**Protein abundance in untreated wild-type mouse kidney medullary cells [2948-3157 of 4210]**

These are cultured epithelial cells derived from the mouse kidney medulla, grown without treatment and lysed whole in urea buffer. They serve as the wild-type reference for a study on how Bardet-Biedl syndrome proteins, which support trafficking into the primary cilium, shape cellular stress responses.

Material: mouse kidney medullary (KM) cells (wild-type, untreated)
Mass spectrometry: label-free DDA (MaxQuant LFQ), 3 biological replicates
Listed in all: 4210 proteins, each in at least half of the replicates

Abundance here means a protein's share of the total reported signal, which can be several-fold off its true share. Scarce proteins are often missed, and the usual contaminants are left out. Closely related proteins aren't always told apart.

Sh3pxd2b [A2AAY5]: 18 ppm; Cip2a [Q8BWY9]: 18 ppm; Aamp [Q3TJ22]: 18 ppm; Ilkap [Q8R0F6]: 18 ppm; Noa1 [Q9JJG9]: 18 ppm; Nherf2 [Q9JHL1]: 18 ppm; Lsm5 [P62322]: 18 ppm, found in 2 of 3; Cnot10 [Q8BH15]: 18 ppm; Mrpl20 [Q9CQL4]: 18 ppm; Ano6 [Q6P9J9]: 18 ppm; Prim1 [P20664]: 18 ppm; Utp23 [Q9CX11]: 18 ppm; Ppm1a [P49443]: 18 ppm; Pvr [Q8K094]: 18 ppm; Pkn2 [Q8BWW9]: 18 ppm; Cadm1 [Q8R5M8]: 18 ppm, found in 2 of 3; Psmd10 [Q9Z2X2]: 18 ppm; Ccna2 [P51943]: 18 ppm; Dhx29 [Q6PGC1]: 18 ppm; Ppp2r5e [Q61151]: 18 ppm; Tnxb [E9Q2T3]: 18 ppm, found in 2 of 3; Ston1 [Q8CDJ8]: 18 ppm; Bad [Q61337]: 18 ppm; Fbxo22 [Q78JE5]: 18 ppm; Ppil3 [Q9D6L8]: 18 ppm.
Reps1 [O54916]: 18 ppm; Dnm3 [Q8BZ98]: 18 ppm, found in 2 of 3; Pym1 [Q8CHP5]: 18 ppm; Setd2 [E9Q5F9]: 18 ppm; Npc2 [Q9Z0J0]: 18 ppm; Sardh [Q99LB7]: 18 ppm; Cdk9 [Q99J95]: 18 ppm; Sap30bp [Q02614]: 18 ppm; Taf10 [Q8K0H5]: 18 ppm; Ltv1 [Q6NSQ7]: 17 ppm; Ahnak2 [F7DBB3]: 17 ppm; Ttc41 [Q692V3]: 17 ppm; Sdcbp [O08992]: 17 ppm; Cetn2 [Q9R1K9]: 17 ppm, found in 2 of 3; Cyrib [Q921M7]: 17 ppm; Rab3gap2 [Q8BMG7]: 17 ppm; Eif4e2 [Q8BMB3]: 17 ppm; L2hgdh [Q91YP0]: 17 ppm; Actr10 [Q9QZB7]: 17 ppm; Mapkapk2 [P49138]: 17 ppm; Eif4g3 [Q80XI3]: 17 ppm; Ppox [P51175]: 17 ppm; Spin1 [Q61142]: 17 ppm; Tor1aip2 [Q8BYU6]: 17 ppm; Snap23 [O09044]: 17 ppm, found in 2 of 3.
Rab9a [Q9R0M6]: 17 ppm; Washc4 [Q3UMB9]: 17 ppm; Zgpat [Q8VDM1]: 17 ppm; Ptpa [P58389]: 17 ppm, found in 2 of 3; Axl [Q00993]: 17 ppm; Ercc6l [Q8BHK9]: 17 ppm; Sdc4 [O35988]: 17 ppm; Acsl1 [P41216]: 17 ppm; Tjap1 [Q9DCD5]: 17 ppm; Fah [P35505]: 17 ppm; Aif1l [Q9EQX4]: 17 ppm; Pkp2 [Q9CQ73]: 17 ppm; Commd9 [Q8K2Q0]: 17 ppm; Rtkn [Q8C6B2]: 17 ppm; Ptp4a2 [O70274]: 17 ppm; Mrpl55 [Q9CZ83]: 17 ppm; Etv6 [P97360]: 17 ppm; Gtf2h4 [O70422]: 17 ppm, found in 2 of 3; Nudt12 [Q9DCN1]: 17 ppm; Met [P16056]: 17 ppm; Plat [P11214]: 17 ppm; Sbno1 [Q689Z5]: 17 ppm; Ncaph2 [Q8BSP2]: 17 ppm; Rbm45 [Q8BHN5]: 17 ppm; Blvra [Q9CY64]: 17 ppm.
Rab3gap1 [Q80UJ7]: 17 ppm; Ptpmt1 [Q66GT5]: 17 ppm; Shcbp1 [Q9Z179]: 17 ppm; Nubp1 [Q9R060]: 17 ppm; Slit2 [Q9R1B9]: 17 ppm; Slmap [Q3URD3]: 17 ppm; Kif3a [P28741]: 17 ppm; Brk1 [Q91VR8]: 17 ppm; Taf9 [Q8VI33]: 17 ppm; Rif1 [Q6PR54]: 17 ppm; Rassf1 [Q99MK9]: 17 ppm; Ptk7 [Q8BKG3]: 17 ppm; Dars2 [Q8BIP0]: 17 ppm; Qrich1 [Q3UA37]: 17 ppm; Stx5 [Q8K1E0]: 17 ppm; Rbl1 [Q64701]: 17 ppm; Usp3 [Q91W36]: 17 ppm; Plscr1 [Q9JJ00]: 17 ppm; Otud6b [Q8K2H2]: 17 ppm; Arfip2 [Q8K221]: 17 ppm; Clptm1 [Q8VBZ3]: 17 ppm; Mrpl57 [Q9CQF8]: 17 ppm; Gpatch8 [A2A6A1]: 17 ppm; Rhoc [Q62159]: 17 ppm, found in 2 of 3; Cks2 [P56390]: 17 ppm.
Apool [Q78IK4]: 17 ppm, found in 2 of 3; Mkln1 [O89050]: 17 ppm; Gnl3l [Q6PGG6]: 17 ppm; Creb1 [Q01147]: 17 ppm; Morc3 [F7BJB9]: 17 ppm; Chmp3 [Q9CQ10]: 17 ppm; Bcat1 [P24288]: 17 ppm; Rhot1 [Q8BG51]: 17 ppm; Wdr11 [Q8K1X1]: 17 ppm; Slx9 [P58468]: 16 ppm; Pard3 [Q99NH2]: 16 ppm; Wasf2 [Q8BH43]: 16 ppm; Gpkow [Q56A08]: 16 ppm; Scly [Q9JLI6]: 16 ppm; Sec24a [Q3U2P1]: 16 ppm; Mrps10 [Q80ZK0]: 16 ppm; Ppme1 [Q8BVQ5]: 16 ppm; Kctd10 [Q922M3]: 16 ppm; Pgpep1 [Q9ESW8]: 16 ppm; Phpt1 [Q9DAK9]: 16 ppm; Pigt [Q8BXQ2]: 16 ppm; Eif2ak2 [Q03963]: 16 ppm; Pelo [Q80X73]: 16 ppm; Cit [P49025]: 16 ppm; Spint2 [Q9WU03]: 16 ppm.
Babam1 [Q3UI43]: 16 ppm; Rsl24d1 [Q99L28]: 16 ppm; Fbxw8 [Q8BIA4]: 16 ppm; Smad3 [Q8BUN5]: 16 ppm; Ppie [Q9QZH3]: 16 ppm; Ak4 [Q9WUR9]: 16 ppm; Rnaseh2c [Q9CQ18]: 16 ppm; Git1 [Q68FF6]: 16 ppm; Dnph1 [Q80VJ3]: 16 ppm; Homer3 [Q99JP6]: 16 ppm; Map2k2 [Q63932]: 16 ppm; Polr1g [Q76KJ5]: 16 ppm; Vps18 [Q8R307]: 16 ppm; Tor1b [Q9ER41]: 16 ppm; Msi2 [Q920Q6]: 16 ppm; Ranbp9 [P69566]: 16 ppm; Ndufs4 [Q9CXZ1]: 16 ppm; Bst2 [Q8R2Q8]: 16 ppm; Apeh [Q8R146]: 16 ppm; Eif4enif1 [Q9EST3]: 16 ppm; Vma22 [Q8VE99]: 16 ppm; Ahsa2 [Q8N9S3]: 16 ppm; Rbm5 [Q91YE7]: 16 ppm; Nle1 [Q8VEJ4]: 16 ppm; Chdh [Q8BJ64]: 16 ppm.
Ampd2 [Q9DBT5]: 16 ppm; Acbd5 [Q5XG73]: 16 ppm; Smad4 [P97471]: 16 ppm; Dnajc5 [P60904]: 16 ppm; Dhx37 [Q6NZL1]: 16 ppm; Mospd2 [Q9CWP6]: 16 ppm; Trip13 [Q3UA06]: 16 ppm; Brd2 [Q7JJ13]: 16 ppm; Csnk1e [Q9JMK2]: 16 ppm; Slc2a1 [P17809]: 16 ppm; Coa6 [Q8BGD8]: 16 ppm; Pon2 [Q62086]: 16 ppm, found in 2 of 3; Mnat1 [P51949]: 16 ppm; Ciao2b [Q9D187]: 16 ppm; Ttn [A2ASS6]: 16 ppm, found in 2 of 3; Rbfox2/Rbfox1 [Q8BP71]: 16 ppm; Slc25a10 [Q9QZD8]: 16 ppm; Q6PIU9 (Uncharacterized protein FLJ45252 homolog): 16 ppm; Med17 [Q8VCD5]: 16 ppm; Celf2 [Q9Z0H4]: 16 ppm; Mtarc2 [Q922Q1]: 16 ppm; Hmbs [P22907]: 16 ppm; Sp1 [O89090]: 16 ppm; Polr2k [Q63871]: 15 ppm; Setd3 [Q91WC0]: 15 ppm.
Maea [Q4VC33]: 15 ppm; Eri1 [Q7TMF2]: 15 ppm; Efhd2 [Q9D8Y0]: 15 ppm; Ndufab1 [Q9CR21]: 15 ppm; Ctnnal1 [O88327]: 15 ppm; Slc4a11 [A2AJN7]: 15 ppm; Toe1 [Q9D2E2]: 15 ppm; Cxcl1 [P12850]: 15 ppm, found in 2 of 3; Smn1 [P97801]: 15 ppm; Virma [A2AIV2]: 15 ppm; Casc3 [Q8K3W3]: 15 ppm; Gpd1l [Q3ULJ0]: 15 ppm; Atp5mf [P56135]: 15 ppm, found in 2 of 3; Coro7 [Q9D2V7]: 15 ppm; Hax1 [O35387]: 15 ppm; Dnajb12 [Q9QYI4]: 15 ppm; Rnaseh2a [Q9CWY8]: 15 ppm; Atp9a [O70228]: 15 ppm; Wwc1 [Q5SXA9]: 15 ppm; Psme1 [P97371]: 15 ppm; Twsg1 [Q9EP52]: 15 ppm; Ctps2 [P70303]: 15 ppm; Slu7 [Q8BHJ9]: 15 ppm; Fv1 [P70213]: 15 ppm; Coa3 [Q9D2R6]: 15 ppm, found in 2 of 3.
Znf598 [Q80YR4]: 15 ppm; Apip [Q9WVQ5]: 15 ppm; Crlf3 [Q9Z2L7]: 15 ppm; Akt1 [P31750]: 15 ppm; Pgrmc2 [Q80UU9]: 15 ppm; Fnbp1l [Q8K012]: 15 ppm, found in 2 of 3; Kri1 [Q8VDQ9]: 15 ppm; Spryd4 [Q91WK1]: 15 ppm; Hdhd2 [Q3UGR5]: 15 ppm; Arl6 [O88848]: 15 ppm.